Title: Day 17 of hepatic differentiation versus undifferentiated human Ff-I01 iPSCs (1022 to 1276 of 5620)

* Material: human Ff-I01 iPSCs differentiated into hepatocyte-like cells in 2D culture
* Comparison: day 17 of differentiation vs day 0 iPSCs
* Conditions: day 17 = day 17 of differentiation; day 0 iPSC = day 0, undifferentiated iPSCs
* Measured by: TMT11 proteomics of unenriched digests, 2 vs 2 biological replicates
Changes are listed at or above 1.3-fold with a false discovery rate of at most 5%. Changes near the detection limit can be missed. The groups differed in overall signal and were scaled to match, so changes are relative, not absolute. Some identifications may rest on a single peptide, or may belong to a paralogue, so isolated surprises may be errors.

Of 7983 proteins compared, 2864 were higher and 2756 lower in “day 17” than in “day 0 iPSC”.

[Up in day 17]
symbol	name	factor	same_direction_in
PAOX	Peroxisomal N(1)-acetyl-spermine/spermidine oxidase	10x	2/2
C1QTNF6	Complement C1q tumor necrosis factor-related protein 6	10x	2/2
ARHGAP31	Rho GTPase-activating protein 31	10x	2/2
SEC61B	Protein transport protein Sec61 subunit beta	10x	2/2
SLC39A8	Metal cation symporter ZIP8	10x	2/2
DTX3L	E3 ubiquitin-protein ligase DTX3L	10x	2/2
SLC26A2	Sulfate transporter	10x	2/2
GPX7	Glutathione peroxidase 7	10x	2/2
DNAJC3	DnaJ homolog subfamily C member 3	10x	2/2
ADAM9	Disintegrin and metalloproteinase domain-containing protein 9	10x	2/2
HEXB	Beta-hexosaminidase subunit beta	10x	2/2
MGST2	Microsomal glutathione S-transferase 2	10x	2/2
CYP4X1	Cytochrome P450 4X1	10x	2/2
SEC62	Translocation protein SEC62	10x	2/2
TMC4	Voltage-gated chloride channel TMC4	10x	2/2
PRCP	Lysosomal Pro-X carboxypeptidase	10x	2/2
FAM8A1	Protein FAM8A1	10x	2/2
ALDH3A2	Aldehyde dehydrogenase family 3 member A2	10x	2/2
MFSD8	Major facilitator superfamily domain-containing protein 8	10x	2/2
SLC16A3	Monocarboxylate transporter 4	10x	2/2
SCO2	Protein SCO2 homolog, mitochondrial	10x	2/2
PYCR1	Pyrroline-5-carboxylate reductase 1, mitochondrial	10x	2/2
LIPA	Lysosomal acid lipase/cholesteryl ester hydrolase	10x	2/2
NADK2	NAD kinase 2, mitochondrial	10x	2/2
WNT11	Protein Wnt-11	10x	2/2
SEMA3E	Semaphorin-3E	10x	2/2
COMT	Catechol O-methyltransferase	10x	2/2
HNF4A	Hepatocyte nuclear factor 4-alpha	10x	2/2
HEXA	Beta-hexosaminidase subunit alpha	10x	2/2
BCAP29	B-cell receptor-associated protein 29	10x	2/2
ABHD5	1-acylglycerol-3-phosphate O-acyltransferase ABHD5	10x	2/2
SLC12A7	Solute carrier family 12 member 7	10x	2/2
ACSL4	Long-chain-fatty-acid--CoA ligase 4	9.9x	2/2
B3GAT3	Galactosylgalactosylxylosylprotein 3-beta-glucuronosyltransferase 3	9.9x	2/2
SLC5A3	Sodium/myo-inositol cotransporter	9.9x	2/2
RNF17	RING finger protein 17	9.9x	2/2
DPEP1	Dipeptidase 1	9.9x	2/2
ATP6V0D2	V-type proton ATPase subunit d 2	9.9x	2/2
TCEA3	Transcription elongation factor A protein 3	9.9x	2/2
RPN2	Dolichyl-diphosphooligosaccharide--protein glycosyltransferase subunit 2	9.8x	2/2
MANF	Mesencephalic astrocyte-derived neurotrophic factor	9.8x	2/2
PVR	Poliovirus receptor	9.8x	2/2
LMBRD2	G-protein coupled receptor-associated protein LMBRD2	9.8x	2/2
LRRC8E	Volume-regulated anion channel subunit LRRC8E	9.8x	2/2
LNP	Protein lunapark	9.7x	2/2
ABCB10	ATP-binding cassette sub-family B member 10, mitochondrial	9.7x	2/2
RALB	Ras-related protein Ral-B	9.7x	2/2
PRSS23	Serine protease 23	9.7x	2/2
SLC26A11	Sodium-independent sulfate anion transporter	9.7x	2/2
SLC30A1	Proton-coupled zinc antiporter SLC30A1	9.7x	2/2
NPC1L1	NPC1-like intracellular cholesterol transporter 1	9.6x	2/2
HP1BP3	Heterochromatin protein 1-binding protein 3	9.6x	2/2
ABCB6	ATP-binding cassette sub-family B member 6	9.6x	2/2
CAT	Catalase	9.6x	2/2
DDOST	Dolichyl-diphosphooligosaccharide--protein glycosyltransferase 48 kDa subunit	9.6x	2/2
MGAT2	Alpha-1,6-mannosyl-glycoprotein 2-beta-N-acetylglucosaminyltransferase	9.6x	2/2
TMEM51	Transmembrane protein 51	9.6x	2/2
CHST13	Carbohydrate sulfotransferase 13	9.5x	2/2
MARVELD2	MARVEL domain-containing protein 2	9.5x	2/2
SCP2	Sterol carrier protein 2	9.5x	2/2
CHDH	Choline dehydrogenase, mitochondrial	9.5x	2/2
F11R	Junctional adhesion molecule A	9.5x	2/2
TMED5	Transmembrane emp24 domain-containing protein 5	9.5x	2/2
RAB27A	Ras-related protein Rab-27A	9.5x	2/2
MGAT4B	Alpha-1,3-mannosyl-glycoprotein 4-beta-N-acetylglucosaminyltransferase B	9.4x	2/2
SGPP1	Sphingosine-1-phosphate phosphatase 1	9.4x	2/2
COLGALT1	Procollagen galactosyltransferase 1	9.4x	2/2
RNF121	E3 ubiquitin ligase RNF121	9.4x	2/2
FNDC3B	Fibronectin type III domain-containing protein 3B	9.4x	2/2
SLC35B2	Adenosine 3'-phospho 5'-phosphosulfate transporter 1	9.4x	2/2
NSDHL	Sterol-4-alpha-carboxylate 3-dehydrogenase, decarboxylating	9.4x	2/2
DECR1	2,4-dienoyl-CoA reductase [(3E)-enoyl-CoA-producing], mitochondrial	9.3x	2/2
ERP44	Endoplasmic reticulum resident protein 44	9.3x	2/2
ICAM1	Intercellular adhesion molecule 1	9.3x	2/2
SFXN3	Sideroflexin-3	9.3x	2/2
B4GALT7	Beta-1,4-galactosyltransferase 7	9.3x	2/2
PROX1	Prospero homeobox protein 1	9.3x	2/2
RNF13	E3 ubiquitin-protein ligase RNF13	9.3x	2/2
TBL2	Transducin beta-like protein 2	9.3x	2/2
SARDH	Sarcosine dehydrogenase, mitochondrial	9.3x	2/2
WDFY3	WD repeat and FYVE domain-containing protein 3	9.3x	2/2
NEB	Nebulin	9.3x	2/2
DGAT2	Diacylglycerol O-acyltransferase 2	9.3x	2/2
DERL1	Derlin-1	9.2x	2/2
NDST1	Bifunctional heparan sulfate N-deacetylase/N-sulfotransferase 1	9.2x	2/2
GM2A	Ganglioside GM2 activator	9.2x	2/2
PEX11A	Peroxisomal membrane protein 11A	9.2x	2/2
PDXDC1	Pyridoxal-dependent decarboxylase domain-containing protein 1	9.2x	2/2
FAAH	Fatty-acid amide hydrolase 1	9.1x	2/2
DMD	Dystrophin	9.1x	2/2
ATP6V0D1	V-type proton ATPase subunit d 1	9.1x	2/2
FKBP9	Peptidyl-prolyl cis-trans isomerase FKBP9	9.1x	2/2
SPNS1	Protein spinster homolog 1	9x	2/2
HMOX2	Heme oxygenase 2	9x	2/2
NAV2	Neuron navigator 2	9x	2/2
PLPP6	Polyisoprenoid diphosphate/phosphate phosphohydrolase PLPP6	9x	2/2
SSR4	Translocon-associated protein subunit delta	9x	2/2
CER1	Cerberus	9x	2/2
OXSM	3-oxoacyl-[acyl-carrier-protein] synthase, mitochondrial	9x	2/2
NAGLU	Alpha-N-acetylglucosaminidase	9x	2/2
RP2	Protein XRP2	8.9x	2/2
C18orf32	UPF0729 protein C18orf32	8.9x	2/2
MMP15	Matrix metalloproteinase-15	8.9x	2/2
SOD2	Superoxide dismutase [Mn], mitochondrial	8.9x	2/2
AADAC	Arylacetamide deacetylase	8.8x	2/2
HS2ST1	Heparan sulfate 2-O-sulfotransferase 1	8.8x	2/2
SERAC1	Protein SERAC1	8.8x	2/2
SDF2L1	Stromal cell-derived factor 2-like protein 1	8.8x	2/2
VIM	Vimentin	8.8x	2/2
NPNT	Nephronectin	8.8x	2/2
STOML1	Stomatin-like protein 1	8.8x	2/2
CIDEB	Lipid transferase CIDEB	8.8x	2/2
ECI1	Enoyl-CoA delta isomerase 1, mitochondrial	8.8x	2/2
ANO10	Anoctamin-10	8.8x	2/2
CIB1	Calcium and integrin-binding protein 1	8.7x	2/2
PPM1L	Protein phosphatase 1L	8.7x	2/2
TMEM87B	Transmembrane protein 87B	8.7x	2/2
IL18	Interleukin-18	8.7x	2/2
UBXN4	UBX domain-containing protein 4	8.7x	2/2
CTSL	Procathepsin L	8.7x	2/2
SLC35A2	UDP-galactose translocator	8.6x	2/2
MAN2B2	Alpha-mannosidase	8.6x	2/2
ACE	Angiotensin-converting enzyme	8.6x	2/2
UTS2	Urotensin-2	8.6x	2/2
TRPV4	Transient receptor potential cation channel subfamily V member 4	8.6x	2/2
MTDH	Protein LYRIC	8.6x	2/2
MMP14	Matrix metalloproteinase-14	8.6x	2/2

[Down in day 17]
gene	protein_name	factor	same_direction_in
PARP1	Poly [ADP-ribose] polymerase 1	6.3x	2/2
XPOT	Exportin-T	6.3x	2/2
ARK2N	Protein ARK2N	6.3x	2/2
NIBAN2	Protein Niban 2	6.3x	2/2
SYN3	Synapsin-3	6.3x	2/2
ANKRD28	Serine/threonine-protein phosphatase 6 regulatory ankyrin repeat subunit A	6.3x	2/2
SMC4	Structural maintenance of chromosomes protein 4	6.3x	2/2
UGP2	UTP--glucose-1-phosphate uridylyltransferase	6.3x	2/2
UBE3D	E3 ubiquitin-protein ligase E3D	6.3x	2/2
STMN1	Stathmin	6.3x	2/2
BLVRA	Biliverdin reductase A	6.2x	2/2
MAP2K6	Dual specificity mitogen-activated protein kinase kinase 6	6.2x	2/2
HMBS	Porphobilinogen deaminase	6.2x	2/2
SH3GLB2	Endophilin-B2	6.2x	2/2
SMAP	Small acidic protein	6.2x	2/2
DNMT1	DNA (cytosine-5)-methyltransferase 1	6.2x	2/2
WDR19	WD repeat-containing protein 19	6.2x	2/2
AASDHPPT	L-aminoadipate-semialdehyde dehydrogenase-phosphopantetheinyl transferase	6.2x	2/2
SRM	Spermidine synthase	6.2x	2/2
ZBTB3	Zinc finger and BTB domain-containing protein 3	6.2x	2/2
CENPO	Centromere protein O	6.2x	2/2
TTF2	Transcription termination factor 2	6.1x	2/2
LANCL1	Glutathione S-transferase LANCL1	6.1x	2/2
NAA10	N-alpha-acetyltransferase 10	6.1x	2/2
RANGRF	Ran guanine nucleotide release factor	6.1x	2/2
CBWD2	COBW domain-containing protein 1	6.1x	2/2
TRMT1	tRNA (guanine(26)-N(2))-dimethyltransferase	6.1x	2/2
RIOK2	Serine/threonine-protein kinase RIO2	6.1x	2/2
CCDC25	Coiled-coil domain-containing protein 25	6.1x	2/2
ELP5	Elongator complex protein 5	6.1x	2/2
XPO4	Exportin-4	6.1x	2/2
PRUNE1	Exopolyphosphatase PRUNE1	6.1x	2/2
POLI	DNA polymerase iota	6.1x	2/2
ELP4	Elongator complex protein 4	6.1x	2/2
DFFA	DNA fragmentation factor subunit alpha	6.1x	2/2
LRRN1	Leucine-rich repeat neuronal protein 1	6.1x	2/2
FAM124A	Protein FAM124A	6.1x	2/2
AGTPBP1	Cytosolic carboxypeptidase 1	6.1x	2/2
ESD	S-formylglutathione hydrolase	6x	2/2
COPS3	COP9 signalosome complex subunit 3	6x	2/2
BZW2	Basic leucine zipper and W2 domain-containing protein 2	6x	2/2
CHAF1B	Chromatin assembly factor 1 subunit B	6x	2/2
AURKB	Aurora kinase B	6x	2/2
UBE2O	(E3-independent) E2 ubiquitin-conjugating enzyme	6x	2/2
STK33	Serine/threonine-protein kinase 33	6x	2/2
PPP6C	Serine/threonine-protein phosphatase 6 catalytic subunit	6x	2/2
WDR62	WD repeat-containing protein 62	6x	2/2
MOCOS	Molybdenum cofactor sulfurase	6x	2/2
HAT1	Histone acetyltransferase type B catalytic subunit	6x	2/2
HSPB11	Intraflagellar transport protein 25 homolog	5.9x	2/2
PPID	Peptidyl-prolyl cis-trans isomerase D	5.9x	2/2
MPHOSPH9	M-phase phosphoprotein 9	5.9x	2/2
GAPDH	Glyceraldehyde-3-phosphate dehydrogenase	5.9x	2/2
PIAS1	E3 SUMO-protein ligase PIAS1	5.9x	2/2
TMEM159	Promethin	5.9x	2/2
TATDN1	Deoxyribonuclease TATDN1	5.9x	2/2
CDCA3	Cell division cycle-associated protein 3	5.9x	2/2
WDR77	Methylosome protein WDR77	5.9x	2/2
RNF114	E3 ubiquitin-protein ligase RNF114	5.9x	2/2
MTR	Methionine synthase	5.9x	2/2
C14orf119	Uncharacterized protein C14orf119	5.9x	2/2
CKAP2L	Cytoskeleton-associated protein 2-like	5.9x	2/2
CYP2S1	Cytochrome P450 2S1	5.9x	2/2
OTUB1	Ubiquitin thioesterase OTUB1	5.9x	2/2
HDAC8	Histone deacetylase 8	5.9x	2/2
PBK	Lymphokine-activated killer T-cell-originated protein kinase	5.8x	2/2
CTBP2	C-terminal-binding protein 2	5.8x	2/2
MMS22L	Protein MMS22-like	5.8x	2/2
NUBP1	Cytosolic Fe-S cluster assembly factor NUBP1	5.8x	2/2
MYG1	MYG1 exonuclease	5.8x	2/2
PFDN6	Prefoldin subunit 6	5.8x	2/2
CHTF8	Chromosome transmission fidelity protein 8 homolog	5.8x	2/2
ABCE1	ATP-binding cassette sub-family E member 1	5.8x	2/2
TSNAX	Translin-associated protein X	5.8x	2/2
DNAJC9	DnaJ homolog subfamily C member 9	5.8x	2/2
AHSA1	Activator of 90 kDa heat shock protein ATPase homolog 1	5.8x	2/2
CIAPIN1	Anamorsin	5.8x	2/2
PPM1B	Protein phosphatase 1B	5.8x	2/2
OXSR1	Serine/threonine-protein kinase OSR1	5.8x	2/2
TBCB	Tubulin-folding cofactor B	5.8x	2/2
GNPNAT1	Glucosamine 6-phosphate N-acetyltransferase	5.7x	2/2
MMS19	MMS19 nucleotide excision repair protein homolog	5.7x	2/2
MSH6	DNA mismatch repair protein Msh6	5.7x	2/2
TKFC	Triokinase/FMN cyclase	5.7x	2/2
IRF3	Interferon regulatory factor 3	5.7x	2/2
NHEJ1	Non-homologous end-joining factor 1	5.7x	2/2
TXLNG	Gamma-taxilin	5.7x	2/2
SUGT1	Protein SGT1 homolog	5.7x	2/2
HMGB2	High mobility group protein B2	5.7x	2/2
AARS1	Alanine--tRNA ligase, cytoplasmic	5.7x	2/2
PAK1	Serine/threonine-protein kinase PAK 1	5.7x	2/2
LIN28A	Protein lin-28 homolog A	5.7x	2/2
KBTBD2	Kelch repeat and BTB domain-containing protein 2	5.7x	2/2
GLO1	Lactoylglutathione lyase	5.7x	2/2
TUBB2B	Tubulin beta-2B chain	5.7x	2/2
TSN	Translin	5.7x	2/2
RPS6KA1	Ribosomal protein S6 kinase	5.7x	2/2
QRICH1	Transcriptional regulator QRICH1	5.7x	2/2
OSTC	Oligosaccharyltransferase complex subunit OSTC	5.7x	2/2
ICE1	Little elongation complex subunit 1	5.7x	2/2
ACYP1	Acylphosphatase-1	5.7x	2/2
SMARCAD1	SWI/SNF-related matrix-associated actin-dependent regulator of chromatin subfamily A containing DEAD/H box 1	5.7x	2/2
RAD51	DNA repair protein RAD51 homolog 1	5.7x	2/2
UBE2A	Ubiquitin-conjugating enzyme E2 A	5.7x	2/2
SBNO1	Protein strawberry notch homolog 1	5.7x	2/2
RFC4	Replication factor C subunit 4	5.6x	2/2
ZFAND5	AN1-type zinc finger protein 5	5.6x	2/2
EIF4EBP2	Eukaryotic translation initiation factor 4E-binding protein 2	5.6x	2/2
NEK1	Serine/threonine-protein kinase Nek1	5.6x	2/2
THADA	tRNA (32-2'-O)-methyltransferase regulator THADA	5.6x	2/2
STRAP	Serine-threonine kinase receptor-associated protein	5.6x	2/2
QTRT2	Queuine tRNA-ribosyltransferase accessory subunit 2	5.6x	2/2
ARPP19	cAMP-regulated phosphoprotein 19	5.6x	2/2
CCDC43	Coiled-coil domain-containing protein 43	5.6x	2/2
DCK	Deoxycytidine kinase	5.6x	2/2
FBXO22	F-box only protein 22	5.6x	2/2
RTF1	RNA polymerase-associated protein RTF1 homolog	5.6x	2/2
SUB1	Activated RNA polymerase II transcriptional coactivator p15	5.6x	2/2
NCAPH2	Condensin-2 complex subunit H2	5.6x	2/2
HDDC2	5'-deoxynucleotidase HDDC2	5.6x	2/2
FGFBP3	Fibroblast growth factor-binding protein 3	5.6x	2/2
RUVBL1	RuvB-like 1	5.5x	2/2
TUBA1C	Tubulin alpha-1C chain	5.5x	2/2
DTX3	Probable E3 ubiquitin-protein ligase DTX3	5.5x	2/2
DPYSL5	Dihydropyrimidinase-related protein 5	5.5x	2/2
C9orf40	Uncharacterized protein C9orf40	5.5x	2/2
PROSER1	Proline and serine-rich protein 1	5.5x	2/2
ZWILCH	Protein zwilch homolog	5.5x	2/2